## memo1 Protein MEMO1, Danio rerio [Q803S3]

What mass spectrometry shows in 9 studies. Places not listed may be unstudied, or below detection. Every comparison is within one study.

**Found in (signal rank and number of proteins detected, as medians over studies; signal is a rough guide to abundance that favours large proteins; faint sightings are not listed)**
retina	#800 of 1300 (1 study)
embryo	#1700 of 5700 (2 studies, 1400 to 2100)
larva	#1900 of 6000 (1 study)
ventricle	#1900 of 5000 (1 study)
atrium	#2400 of 5300 (1 study)
larval trunk	#2600 of 5700 (1 study)
liver	#2700 of 5200 (1 study)
sperm	#2600 of 4700 (1 study)
PAC2 cells	#4300 of 6400 (1 study)